**TNS1 Tensin 1 in Equus caballus**

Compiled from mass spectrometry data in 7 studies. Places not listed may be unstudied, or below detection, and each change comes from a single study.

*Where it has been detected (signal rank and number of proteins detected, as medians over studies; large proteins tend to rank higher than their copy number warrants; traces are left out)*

* right ventricle — #350 of 4600 (1 study)
* deep digital flexor tendon — #400 of 3900 (1 study)
* superficial digital flexor tendon — #450 of 4600 (1 study)
* common digital extensor tendon — #430 of 3800 (1 study)
* myofibroblasts — #480 of 3200 (1 study)
* right atrium — #840 of 3900 (2 studies, 300 to 1400)
* left ventricle — #990 of 3600 (2 studies, 440 to 1500)
* left atrium — #1000 of 3100 (3 studies, 350 to 1400)
* articular cartilage — #1400 of 3000 (1 study)
* endometrium — #1200 of 2000 (1 study)